== CHLRE_10g456050v5, NAD(P)H dehydrogenase (quinone) in Chlamydomonas reinhardtii ==

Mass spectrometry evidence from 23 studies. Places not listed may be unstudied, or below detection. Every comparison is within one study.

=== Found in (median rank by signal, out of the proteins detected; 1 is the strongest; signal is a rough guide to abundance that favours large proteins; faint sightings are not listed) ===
  cultured cells — #460 of 2400 (18 studies, middle half 350 to 530)

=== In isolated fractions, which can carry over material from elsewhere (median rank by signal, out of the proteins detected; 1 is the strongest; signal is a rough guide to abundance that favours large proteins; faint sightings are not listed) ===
  thylakoids, BN-PAGE gel region — #72 of 820 (1 study)
  cilia — #140 of 1100 (1 study)
  flagella, membrane and matrix — #110 of 560 (1 study)
  cultured cells, thylakoids — #240 of 2200 (1 study)
  cultured cells, thylakoid membranes — #220 of 1300 (1 study)
  cultured cells, membranes — #500 of 1800 (1 study)

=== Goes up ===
  Chlamydomonas reinhardtii CC-4349 cells grown photoautotrophically | very low CO2 (24 h) vs high CO2, in wild type | 1.5× (n=6)